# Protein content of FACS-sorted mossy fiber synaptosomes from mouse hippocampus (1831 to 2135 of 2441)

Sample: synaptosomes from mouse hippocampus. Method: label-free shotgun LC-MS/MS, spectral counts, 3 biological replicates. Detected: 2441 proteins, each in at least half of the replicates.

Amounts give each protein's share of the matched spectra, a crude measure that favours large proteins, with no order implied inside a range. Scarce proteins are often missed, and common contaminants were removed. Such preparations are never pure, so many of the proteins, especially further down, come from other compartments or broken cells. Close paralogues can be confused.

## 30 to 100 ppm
symbol	accession	description	usual_location
Abhd16a	Q9Z1Q2	Phosphatidylserine lipase ABHD16A	membrane
Abhd17b	Q7M759	Alpha/beta hydrolase domain-containing protein 17B	cell membrane and recycling endosome membrane
Acads	Q07417	Short-chain specific acyl-CoA dehydrogenase, mitochondrial	mitochondrion
Acot11	Q8VHQ9	Acyl-coenzyme A thioesterase 11	mitochondrion and cytoplasm
Acsf3	Q3URE1	Malonate--CoA ligase ACSF3, mitochondrial	mitochondrion
Acsl4	Q9QUJ7	Long-chain-fatty-acid--CoA ligase 4	mitochondrion and peroxisome
Ado	Q6PDY2	2-aminoethanethiol dioxygenase	
Adprh	P54923	ADP-ribosylhydrolase ARH1	
Adsl	P54822	Adenylosuccinate lyase	
Agap1	Q8BXK8	Arf-GAP with GTPase, ANK repeat and PH domain-containing protein 1	cytoplasm
Alb	P07724	Albumin	secreted
Aldh1a1	P24549	Aldehyde dehydrogenase 1A1	cytoplasm and cytosol
Aldh9a1	Q9JLJ2	4-trimethylaminobutyraldehyde dehydrogenase	cytoplasm and cytosol
Ampd2	Q9DBT5	AMP deaminase 2	
Ankfy1	Q810B6	Rabankyrin-5	cytoplasm and endosome membrane
Aprt	P08030	Adenine phosphoribosyltransferase	cytoplasm
Araf	P04627	Serine/threonine-protein kinase A-Raf	
Arf6	P62331	ADP-ribosylation factor 6	cytoplasm and cytosol
Arl6ip1	Q9JKW0	ADP-ribosylation factor-like protein 6-interacting protein 1	endomembrane system and endoplasmic reticulum
Asl	Q91YI0	Argininosuccinate lyase	
Ass1	P16460	Argininosuccinate synthase	cytoplasm and cytosol
Atp6ap2	Q9CYN9	Renin receptor	endoplasmic reticulum and lysosome
Bckdhb	Q6P3A8	2-oxoisovalerate dehydrogenase subunit beta, mitochondrial	mitochondrion
Bltp3b	A2RSJ4	Bridge-like lipid transfer protein family member 3B	cytoplasm and cytosol
Blvra	Q9CY64	Biliverdin reductase A	cytoplasm and cytosol
Bmerb1	Q8R1Y2	bMERB domain-containing protein 1	
Bmpr2	O35607	Bone morphogenetic protein receptor type-2	cell membrane
Braf	P28028	Serine/threonine-protein kinase B-raf	nucleus and cytoplasm
Brk1	Q91VR8	Protein BRICK1	cytoplasm and cytoskeleton
C2cd5	Q7TPS5	C2 domain-containing protein 5	cytoplasmic vesicle membrane and cytoplasm
Cacna1b	O55017	Voltage-dependent N-type calcium channel subunit alpha-1B	membrane
Cacnb3	P54285	Voltage-dependent L-type calcium channel subunit beta-3	cytoplasm
Camlg	P49070	Guided entry of tail-anchored proteins factor CAMLG	endoplasmic reticulum
Camsap2	Q8C1B1	Calmodulin-regulated spectrin-associated protein 2	cytoplasm and cytoskeleton
Capza1	P47753	F-actin-capping protein subunit alpha-1	cytoplasm and cytoskeleton
Carmil2	Q3V3V9	Capping protein, Arp2/3 and myosin-I linker protein 2	cytoplasm and cytoskeleton
Cbarp	Q66L44	Voltage-dependent calcium channel beta subunit-associated regulatory protein	cytoplasmic vesicle and secretory vesicle
Ccdc47	Q9D024	PAT complex subunit CCDC47	endoplasmic reticulum and rough endoplasmic reticulum membrane
Cd38	P56528	ADP-ribosyl cyclase/cyclic ADP-ribose hydrolase 1	membrane
Cdc42ep4	Q9JM96	Cdc42 effector protein 4	endomembrane system and cytoplasm
Cdv3	Q4VAA2	Protein CDV3	cytoplasm
Chmp5	Q9D7S9	Charged multivesicular body protein 5	cytoplasm and cytosol
Chrm1	P12657	Muscarinic acetylcholine receptor M1	cell membrane and postsynaptic cell membrane
Cit	P49025	Citron Rho-interacting kinase	cytoplasm
Clec2l	P0C7M9	C-type lectin domain family 2 member L	membrane
Clic4	Q9QYB1	Chloride intracellular channel protein 4	cytoplasm and cytoskeleton
Cmtm4	Q8CJ61	CKLF-like MARVEL transmembrane domain-containing protein 4	membrane
Cnn3	Q9DAW9	Calponin-3	
Cnnm1	Q0GA42	Metal transporter CNNM1	cell membrane
Cntn2	Q61330	Contactin-2	cell membrane
Coasy	Q9DBL7	Bifunctional coenzyme A synthase	cytoplasm and mitochondrion
Copb1	Q9JIF7	Coatomer subunit beta	cytoplasm and Golgi
Cops8	Q8VBV7	COP9 signalosome complex subunit 8	cytoplasm and nucleus
Coq3	Q8BMS4	Ubiquinone biosynthesis O-methyltransferase, mitochondrial	mitochondrion
Cox6a1	P43024	Cytochrome c oxidase subunit 6A1, mitochondrial	mitochondrion
Cpox	P36552	Oxygen-dependent coproporphyrinogen-III oxidase, mitochondrial	mitochondrion
Crtc1	Q68ED7	CREB-regulated transcription coactivator 1	cytoplasm and nucleus
Cryzl2	Q3UNZ8	Quinone oxidoreductase-like protein 2	
Csnk1a1	Q8BK63	Casein kinase I isoform alpha	cytoplasm and cytoskeleton
Csnk1g3	Q8C4X2	Casein kinase I isoform gamma-3	cytoplasm
Cspg4	Q8VHY0	Chondroitin sulfate proteoglycan 4	cell membrane and apical cell membrane
Cstb	Q62426	Cystatin-B	cytoplasm
Cyld	Q80TQ2	Ubiquitin carboxyl-terminal hydrolase CYLD	cytoplasm and perinuclear region
Dap3	Q9ER88	Small ribosomal subunit protein mS29	mitochondrion
Dars1	Q922B2	Aspartate--tRNA ligase, cytoplasmic	cytoplasm
Dcun1d1	Q9QZ73	DCN1-like protein 1	nucleus and cytoplasm
Ddah2	Q99LD8	Putative hydrolase DDAH2	cytoplasm and mitochondrion
Denr	Q9CQJ6	Density-regulated protein	cytoplasm
Dgkg	Q91WG7	Diacylglycerol kinase gamma	membrane and cytoplasm
Dgkq	Q6P5E8	Diacylglycerol kinase theta	cytoplasm and cytosol
Dip2b	Q3UH60	Disco-interacting protein 2 homolog B	cell projection and dendrite
Dnajb11	Q99KV1	DnaJ homolog subfamily B member 11	endoplasmic reticulum
Dnajb2	Q9QYI5	DnaJ homolog subfamily B member 2	cytoplasm and nucleus
Dnajb4	Q9D832	DnaJ homolog subfamily B member 4	cytoplasm and cell membrane
Dner	Q8JZM4	Delta and Notch-like epidermal growth factor-related receptor	cell membrane
Dock10	Q8BZN6	Dedicator of cytokinesis protein 10	nucleus and cytoplasm
Dynlrb1	P62627	Dynein light chain roadblock-type 1	cytoplasm and cytoskeleton
Efnb2	P52800	Ephrin-B2	cell membrane and cell junction
Egfr	Q01279	Epidermal growth factor receptor	cell membrane and endoplasmic reticulum
Eif2s1	Q6ZWX6	Eukaryotic translation initiation factor 2 subunit 1	cytoplasm and stress granule
Eif3f	Q9DCH4	Eukaryotic translation initiation factor 3 subunit F	cytoplasm
Eif3j1/Eif3j2	Q3UGC7	Eukaryotic translation initiation factor 3 subunit J-A	cytoplasm
Eif4e	P63073	Eukaryotic translation initiation factor 4E	cytoplasm and p-body
Eif4g2	Q62448	Eukaryotic translation initiation factor 4 gamma 2	
Elfn1	Q8C8T7	Protein ELFN1	membrane and cell projection
Emb	P21995	Embigin	cell membrane and synapse
Emc2	Q9CRD2	ER membrane protein complex subunit 2	endoplasmic reticulum
Emc8	O70378	ER membrane protein complex subunit 8	endoplasmic reticulum
Endog	O08600	Endonuclease G, mitochondrial	mitochondrion
Enoph1	Q8BGB7	Enolase-phosphatase E1	cytoplasm and nucleus
Epha6	Q62413	Ephrin type-A receptor 6	membrane
Ephb3	P54754	Ephrin type-B receptor 3	cell membrane and cell projection
Eps15	P42567	Epidermal growth factor receptor substrate 15	cytoplasm and cell membrane
Ermp1	Q3UVK0	Endoplasmic reticulum metallopeptidase 1	endoplasmic reticulum
Ethe1	Q9DCM0	Persulfide dioxygenase ETHE1, mitochondrial	cytoplasm and nucleus
Exoc5	Q3TPX4	Exocyst complex component 5	cytoplasm and midbody
Fam163b	Q8BUM6	Protein FAM163B	membrane
Fdps	Q920E5	Farnesyl pyrophosphate synthase	cytoplasm
Folh1	O35409	Glutamate carboxypeptidase 2	cell membrane
Fus	P56959	RNA-binding protein FUS	nucleus
Gabra3	P26049	Gamma-aminobutyric acid receptor subunit alpha-3	postsynaptic cell membrane and cell membrane
Gatd1	Q8BFQ8	Glutamine amidotransferase-like class 1 domain-containing protein 1	secreted and early endosome
Gcsh	Q91WK5	Glycine cleavage system H protein, mitochondrial	mitochondrion
Gde1	Q9JL56	Glycerophosphodiester phosphodiesterase 1	cell membrane and cytoplasmic vesicle membrane
Gga1	Q8R0H9	ADP-ribosylation factor-binding protein GGA1	Golgi and endosome membrane
Gid8	Q9D7M1	Glucose-induced degradation protein 8 homolog	cytoplasm and nucleus
Glrx5	Q80Y14	Glutaredoxin-related protein 5, mitochondrial	mitochondrion
Gmppb	Q8BTZ7	Mannose-1-phosphate guanylyltransferase catalytic subunit beta	cytoplasm
Gmps	Q3THK7	GMP synthase [glutamine-hydrolyzing]	cytoplasm and cytosol
Gosr2	O35166	Golgi SNAP receptor complex member 2	Golgi and endoplasmic reticulum
Gprc5b	Q923Z0	G-protein coupled receptor family C group 5 member B	cell membrane and cytoplasmic vesicle membrane
Gprin3	Q8BWS5	G protein-regulated inducer of neurite outgrowth 3	
Gpsm1	Q6IR34	G-protein-signaling modulator 1	cytoplasm and cytosol
Gpx1	P11352	Glutathione peroxidase 1	cytoplasm and mitochondrion
Gramd1b	Q80TI0	Protein Aster-B	endoplasmic reticulum and cell membrane
Grid1	Q61627	Glutamate receptor ionotropic, delta-1	postsynaptic cell membrane
Gsr	P47791	Glutathione reductase, mitochondrial	mitochondrion and cytoplasm
Gss	P51855	Glutathione synthetase	
Gsto1	O09131	Glutathione S-transferase omega-1	cytoplasm and cytosol
H1-0	P10922	Histone H1.0	nucleus and chromosome
H1-5	P43276	Histone H1.5	nucleus and chromosome
Hapln4	Q80WM4	Hyaluronan and proteoglycan link protein 4	secreted and extracellular space
Hars1	Q61035	Histidine--tRNA ligase, cytoplasmic	cytoplasm
Hccs	P53702	Holocytochrome c-type synthase	mitochondrion and membrane
Hint2	Q9D0S9	Adenosine 5'-monophosphoramidase HINT2	mitochondrion
Hp1bp3	Q3TEA8	Heterochromatin protein 1-binding protein 3	nucleus and chromosome
Hpcal1	P62748	Hippocalcin-like protein 1	membrane
Hsdl2	Q2TPA8	Hydroxysteroid dehydrogenase-like protein 2	peroxisome and mitochondrion
Iba57	Q8CAK1	Iron-sulfur cluster assembly factor IBA57, mitochondrial	mitochondrion
Impact	O55091	Protein IMPACT	cytoplasm
Inf2	Q0GNC1	Inverted formin-2	cytoplasm and perinuclear region
Iscu	Q9D7P6	Iron-sulfur cluster assembly enzyme ISCU	mitochondrion
Isyna1	Q9JHU9	Inositol-3-phosphate synthase 1	cytoplasm
Itfg1	Q99KW9	T-cell immunomodulatory protein	secreted and membrane
Kars1	Q99MN1	Lysine--tRNA ligase	cytoplasm and cytosol
Kcnd3	Q9Z0V1	A-type voltage-gated potassium channel KCND3	cell membrane and sarcolemma
Kif3a	P28741	Kinesin-like protein KIF3A	cytoplasm and cytoskeleton
Ksr1	Q61097	Kinase suppressor of Ras 1	cytoplasm and membrane
Lamp1	P11438	Lysosome-associated membrane glycoprotein 1	lysosome and endosome membrane
Lamtor1	Q9CQ22	Ragulator complex protein LAMTOR1	lysosome and late endosome membrane
Larp1	Q6ZQ58	La-related protein 1	cytoplasm and cytoplasmic granule
Letmd1	Q924L1	LETM1 domain-containing protein 1	mitochondrion and nucleus
Lin7b	O88951	Protein lin-7 homolog B	cell membrane and basolateral cell membrane
Lrfn1/Lrfn5	Q2WF71	Leucine-rich repeat and fibronectin type III domain-containing protein 1	membrane and synapse
Lypd1	Q8BLC3	Ly6/PLAUR domain-containing protein 1	cell membrane
Lyrm4	Q8K215	LYR motif-containing protein 4	mitochondrion and nucleus
Macrod1	Q922B1	ADP-ribose glycohydrolase MACROD1	nucleus
Manf	Q9CXI5	Mesencephalic astrocyte-derived neurotrophic factor	secreted and endoplasmic reticulum
Map1lc3a	Q91VR7	Microtubule-associated protein 1 light chain 3 alpha	endomembrane system and cytoplasmic vesicle
Map4k4	P97820	Mitogen-activated protein kinase kinase kinase kinase 4	cytoplasm
Marchf5	Q3KNM2	E3 ubiquitin-protein ligase MARCHF5	mitochondrion and endoplasmic reticulum
Mast1	Q9R1L5	Microtubule-associated serine/threonine-protein kinase 1	cell membrane and cytoplasm
Mcat	Q8R3F5	Malonyl-CoA-acyl carrier protein transacylase, mitochondrial	mitochondrion
Mdp1	Q9D967	Magnesium-dependent phosphatase 1	
Mecp2	Q9Z2D6	Methyl-CpG-binding protein 2	nucleus
Mesd	Q9ERE7	LRP chaperone MESD	endoplasmic reticulum
Mix23	Q8R3Q6	Protein MIX23	
Mms19	Q9D071	MMS19 nucleotide excision repair protein homolog	nucleus and cytoplasm
Mpc1	P63030	Mitochondrial pyruvate carrier 1	mitochondrion
Mpi	Q924M7	Mannose-6-phosphate isomerase	cytoplasm
Mrpl1	Q99N96	Large ribosomal subunit protein uL1m	mitochondrion
Mrpl46	Q9EQI8	Large ribosomal subunit protein mL46	mitochondrion
Msn	P26041	Moesin	cell membrane and cytoplasm
Msra	Q9D6Y7	Mitochondrial peptide methionine sulfoxide reductase	mitochondrion and cytoplasm
Mtatp8	P03930	ATP synthase F(0) complex subunit 8	mitochondrion
Mycbp2	Q7TPH6	E3 ubiquitin-protein ligase MYCBP2	nucleus and cell projection
Mydgf	Q9CPT4	Myeloid-derived growth factor	secreted and endoplasmic reticulum
Ncln	Q8VCM8	BOS complex subunit NCLN	endoplasmic reticulum
Ncstn	P57716	Nicastrin	membrane and cytoplasmic vesicle membrane
Ndufab1	Q9CR21	Acyl carrier protein, mitochondrial	mitochondrion
Ndufaf3	Q9JKL4	NADH dehydrogenase [ubiquinone] 1 alpha subcomplex assembly factor 3	nucleus and mitochondrion
Ndufv3	Q8BK30	NADH dehydrogenase [ubiquinone] flavoprotein 3, mitochondrial	mitochondrion
Nfu1	Q9QZ23	NFU1 iron-sulfur cluster scaffold homolog, mitochondrial	mitochondrion and cytoplasm
Nif3l1	Q9EQ80	NIF3-like protein 1	cytoplasm and nucleus
Nlgn1	Q99K10	Neuroligin-1	cell membrane and postsynaptic density
Nomo1	Q6GQT9	BOS complex subunit NOMO1	endoplasmic reticulum
Nrn1	Q8CFV4	Neuritin	cell membrane and synapse
Nudc	O35685	Nuclear migration protein nudC	cytoplasm and cytoskeleton
Nyap2	Q8BM65	Neuronal tyrosine-phosphorylated phosphoinositide-3-kinase adapter 2	
Paip1	Q8VE62	Polyadenylate-binding protein-interacting protein 1	cytoplasm
Pak2	Q8CIN4	Serine/threonine-protein kinase PAK 2	cytoplasm and nucleus
Pam	P97467	Peptidyl-glycine alpha-amidating monooxygenase	cytoplasmic vesicle and secretory vesicle membrane
Pcdhga4	Q91XY4	Protocadherin gamma-A4	cell membrane
Pcsk2	P21661	Neuroendocrine convertase 2	cytoplasmic vesicle and secretory vesicle
Pde10a	Q8CA95	cAMP and cAMP-inhibited cGMP 3',5'-cyclic phosphodiesterase 10A	cytoplasm and cytosol
Pde1b	Q01065	Dual specificity calcium/calmodulin-dependent 3',5'-cyclic nucleotide phosphodiesterase 1B	cytoplasm and cytosol
Peak1	Q69Z38	Inactive tyrosine-protein kinase PEAK1	cytoplasm and cytoskeleton
Pfdn2	O70591	Prefoldin subunit 2	nucleus and cytoplasm
Pgm3	Q9CYR6	Phosphoacetylglucosamine mutase	
Pigk	Q9CXY9	GPI-anchor transamidase	endoplasmic reticulum
Pigs	Q6PD26	GPI-anchor transamidase component PIGS	endoplasmic reticulum
Pik3c3	Q6PF93	Phosphatidylinositol 3-kinase catalytic subunit type 3	midbody and late endosome
Pik3r4	Q8VD65	Phosphoinositide 3-kinase regulatory subunit 4	late endosome and cytoplasmic vesicle
Plcb3	P51432	1-phosphatidylinositol 4,5-bisphosphate phosphodiesterase beta-3	cytoplasm and membrane
Pon2	Q62086	Serum paraoxonase/arylesterase 2	membrane
Ppm1a	P49443	Protein phosphatase 1A	nucleus and cytoplasm
Ppp2r2c	Q8BG02	Serine/threonine-protein phosphatase 2A 55 kDa regulatory subunit B gamma isoform	
Prex1	Q69ZK0	Phosphatidylinositol 3,4,5-trisphosphate-dependent Rac exchanger 1 protein	cytoplasm and cytosol
Prkag2	Q91WG5	5'-AMP-activated protein kinase subunit gamma-2	
Prpf8	Q99PV0	Pre-mRNA-processing-splicing factor 8	nucleus
Prpsap1	Q9D0M1	Phosphoribosyl pyrophosphate synthase-associated protein 1	
Psip1	Q99JF8	PC4 and SFRS1-interacting protein	nucleus
Psmd4	O35226	26S proteasome non-ATPase regulatory subunit 4	
Psmd5	Q8BJY1	26S proteasome non-ATPase regulatory subunit 5	
Ptges3	Q9R0Q7	Prostaglandin E synthase 3	cytoplasm
Ptp4a2	O70274	Protein tyrosine phosphatase type IVA 2	cell membrane and early endosome
Ptpmt1	Q66GT5	Phosphatidylglycerophosphatase and protein-tyrosine phosphatase 1	mitochondrion
Ptprg	Q05909	Receptor-type tyrosine-protein phosphatase gamma	membrane
Pycr3	Q9DCC4	Pyrroline-5-carboxylate reductase 3	cytoplasm
Rab22a	P35285	Ras-related protein Rab-22A	endosome membrane and cell membrane
Rab24	P35290	Ras-related protein Rab-24	cytoplasm and cytosol
Rab2b	P59279	Ras-related protein Rab-2B	cell membrane and endoplasmic reticulum
Rab31	Q921E2	Ras-related protein Rab-31	early endosome and Golgi
Rab9b	Q8BHH2	Ras-related protein Rab-9B	cell membrane and cytoplasmic vesicle
Ranbp9	P69566	Ran-binding protein 9	cytoplasm and cell membrane
Rars1	Q9D0I9	Arginine--tRNA ligase, cytoplasmic	cytoplasm and cytosol
Rasgrf2	P70392	Ras-specific guanine nucleotide-releasing factor 2	cytoplasm and cell membrane
Rdh11	Q9QYF1	Retinol dehydrogenase 11	endoplasmic reticulum
Rdh13	Q8CEE7	Retinol dehydrogenase 13	mitochondrion
Rftn2	Q8CHX7	Raftlin-2	cell membrane
Rgs12	Q8CGE9	Regulator of G-protein signaling 12	nucleus and cytoplasm
Rgs6	Q9Z2H2	Regulator of G-protein signaling 6	cytoplasm and cytosol
Ric8a	Q3TIR3	Chaperone Ric-8A	cytoplasm and cell cortex
Rims2	Q9EQZ7	Regulating synaptic membrane exocytosis protein 2	synapse and synaptosome
Rnf14	Q9JI90	E3 ubiquitin-protein ligase RNF14	cytoplasm and nucleus
Rnf214	Q8BFU3	RING finger protein 214	
Rpl10a	P53026	Large ribosomal subunit protein uL1	cytoplasm
Rpl11	Q9CXW4	Large ribosomal subunit protein uL5	nucleus and nucleolus
Rpl13	P47963	Large ribosomal subunit protein eL13	cytoplasm
Rpl17	Q9CPR4	Large ribosomal subunit protein uL22	cytoplasm
Rpl23	P62830	Large ribosomal subunit protein uL14	cytoplasm
Rpl27	P61358	Large ribosomal subunit protein eL27	cytoplasm and cytosol
Rpl31	P62900	Large ribosomal subunit protein eL31	cytoplasm
Rpl7	P14148	Large ribosomal subunit protein uL30	cytoplasm
Rpl9	P51410	Large ribosomal subunit protein uL6	cytoplasm
Rplp1	P47955	Large ribosomal subunit protein P1	
Rps11	P62281	Small ribosomal subunit protein uS17	cytoplasm and nucleus
Rps14	P62264	Small ribosomal subunit protein uS11	cytoplasm and nucleus
Rps7	P62082	Small ribosomal subunit protein eS7	cytoplasm and cytoskeleton
Rtn4ip1	Q924D0	NAD(P)H oxidoreductase RTN4IP1, mitochondrial	mitochondrion
Sar1b	Q9CQC9	Small COPII coat GTPase SAR1B	endoplasmic reticulum and Golgi
Scfd1	Q8BRF7	Sec1 family domain-containing protein 1	cytoplasm and endoplasmic reticulum
Scyl2	Q8CFE4	SCY1-like protein 2	cytoplasmic vesicle and clathrin-coated vesicle
Sec14l2	Q99J08	SEC14-like protein 2	cytoplasm and nucleus
Sema4d	O09126	Semaphorin-4D	cell membrane
Sema7a	Q9QUR8	Semaphorin-7A	cell membrane
Serinc1	Q9QZI8	Serine incorporator 1	endoplasmic reticulum
Sgtb	Q8VD33	Small glutamine-rich tetratricopeptide repeat-containing protein beta	
Sh3bgrl	Q9JJU8	Adapter Sh3bgrl	cytoplasm and cytosol
Sik3	Q6P4S6	Serine/threonine-protein kinase SIK3	cytoplasm
Slc12a6	Q924N4	Solute carrier family 12 member 6	cell membrane and basolateral cell membrane
Slc38a3	Q9DCP2	Sodium-coupled neutral amino acid transporter 3	cell membrane and basolateral cell membrane
Slc44a1	Q6X893	Choline transporter-like protein 1	cell membrane and mitochondrion
Slitrk5	Q810B7	SLIT and NTRK-like protein 5	membrane
Slmap	Q3URD3	Sarcolemmal membrane-associated protein	cell membrane and sarcolemma
Snx3	O70492	Sorting nexin-3	early endosome and cytoplasmic vesicle
Snx5	Q9D8U8	Sorting nexin-5	endosome and early endosome
Sorcs2	Q9EPR5	VPS10 domain-containing receptor SorCS2	cell membrane and cell projection
Specc1	Q5SXY1	Cytospin-B	nucleus and membrane
Spryd4	Q91WK1	SPRY domain-containing protein 4	
Ssr1	Q9CY50	Translocon-associated protein subunit alpha	endoplasmic reticulum
Stmn1	P54227	Stathmin	cytoplasm and cytoskeleton
Stmn3	O70166	Stathmin-3	Golgi and cell projection
Stub1	Q9WUD1	E3 ubiquitin-protein ligase CHIP	cytoplasm and nucleus
Supv3l1	Q80YD1	ATP-dependent RNA helicase SUPV3L1, mitochondrial	nucleus and mitochondrion
Svop	Q8BFT9	Synaptic vesicle 2-related protein	cytoplasmic vesicle and secretory vesicle
Syt5	Q9R0N5	Synaptotagmin-5	cytoplasmic vesicle and secretory vesicle
Tanc1	Q0VGY8	Protein TANC1	postsynaptic density
Tbca	P48428	Tubulin-specific chaperone A	cytoplasm and cytoskeleton
Tenm3	Q9WTS6	Teneurin-3	cell membrane and cell projection
Them6	Q80ZW2	Protein THEM6	secreted
Timm10b	Q9WV96	Mitochondrial import inner membrane translocase subunit Tim10 B	mitochondrion
Tmem11	Q8BK08	Transmembrane protein 11, mitochondrial	mitochondrion
Tmem121b	Q99MX7	Transmembrane protein 121B	
Tmem33	Q9CR67	Transmembrane protein 33	endoplasmic reticulum and melanosome
Tmem65	Q4VAE3	Transmembrane protein 65	cell membrane and mitochondrion
Tmpo	Q61029	Lamina-associated polypeptide 2, isoforms beta/delta/epsilon/gamma	nucleus and chromosome
Tmx1	Q8VBT0	Thioredoxin-related transmembrane protein 1	endoplasmic reticulum and mitochondrion
Tnfaip8l3	Q3TBL6	Tumor necrosis factor alpha-induced protein 8-like protein 3	cytoplasm and cell membrane
Top1	Q04750	DNA topoisomerase 1	nucleus and nucleolus
Tpd52l2	Q9CYZ2	Tumor protein D54	
Tpm4	Q6IRU2	Tropomyosin alpha-4 chain	cytoplasm and cytoskeleton
Trappc10	Q3TLI0	Trafficking protein particle complex subunit 10	Golgi
Trappc9	Q3U0M1	Trafficking protein particle complex subunit 9	Golgi and endoplasmic reticulum
Trim32	Q8CH72	E3 ubiquitin-protein ligase TRIM32	cytoplasm
Trim46	Q7TNM2	Tripartite motif-containing protein 46	cell projection and axon
Tsc2	Q61037	Tuberin	lysosome and cytoplasm
Ttc19	Q8CC21	Tetratricopeptide repeat protein 19, mitochondrial	mitochondrion
Ttc9	Q3V038	Tetratricopeptide repeat protein 9A	
Txn	P10639	Thioredoxin	nucleus and cytoplasm
Uba5	Q8VE47	Ubiquitin-like modifier-activating enzyme 5	cytoplasm and nucleus
Ube2m	P61082	NEDD8-conjugating enzyme Ubc12	
Ube3c	Q80U95	Ubiquitin-protein ligase E3C	
Uchl4/Uchl3	P58321	Ubiquitin carboxyl-terminal hydrolase isozyme L4	cytoplasm
Uqcr10	Q8R1I1	Cytochrome b-c1 complex subunit 9	mitochondrion
Usp24	B1AY13	Ubiquitin carboxyl-terminal hydrolase 24	
Wbp2	P97765	WW domain-binding protein 2	cytoplasm and nucleus
Wdr44	Q6NVE8	WD repeat-containing protein 44	cytoplasm and cytosol
Wipi2	Q80W47	WD repeat domain phosphoinositide-interacting protein 2	preautophagosomal structure membrane
Yars2	Q8BYL4	Tyrosine--tRNA ligase, mitochondrial	mitochondrion
Yjefn3	F6W8I0	YjeF N-terminal domain-containing protein 3	
Zdhhc5	Q8VDZ4	Palmitoyltransferase ZDHHC5	cell membrane
Zer1	Q80ZJ6	Protein zer-1 homolog	
Zyg11b	Q3UFS0	Protein zyg-11 homolog B	
Zyx	Q62523	Zyxin	cytoplasm and cytoskeleton